**Physeteric acid**

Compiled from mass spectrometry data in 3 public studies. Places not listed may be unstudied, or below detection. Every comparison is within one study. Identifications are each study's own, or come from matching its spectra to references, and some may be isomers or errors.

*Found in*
* basal ganglia (Mus musculus) | 2 studies
* cerebellum (Mus musculus) | 2 studies
* cerebral cortex (Mus musculus) | 2 studies
* hippocampus (Mus musculus) | 2 studies
* hypothalamus (Mus musculus) | 2 studies
* medulla (Mus musculus) | 2 studies
* midbrain (Mus musculus) | 2 studies
* olfactory bulb (Mus musculus) | 2 studies
* pons (Mus musculus) | 2 studies
* thalamus (Mus musculus) | 2 studies
* blood serum (Homo sapiens) | 1 study